**ppm1b, Protein phosphatase, Mg2+/Mn2+-dependent 1B, Xenopus tropicalis**

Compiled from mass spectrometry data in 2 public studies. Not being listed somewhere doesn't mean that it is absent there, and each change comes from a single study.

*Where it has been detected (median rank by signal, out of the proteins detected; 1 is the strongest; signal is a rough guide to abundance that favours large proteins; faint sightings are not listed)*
• embryo | rank 790 of 1900 (1 study)
• toe tip | rank 1200 of 2300 (1 study)
• toe tip with claw | rank 1300 of 2100 (1 study)

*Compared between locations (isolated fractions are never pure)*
• Xenopus tropicalis; clawless outer toe tips vs back skin: 3.4× higher (n=3)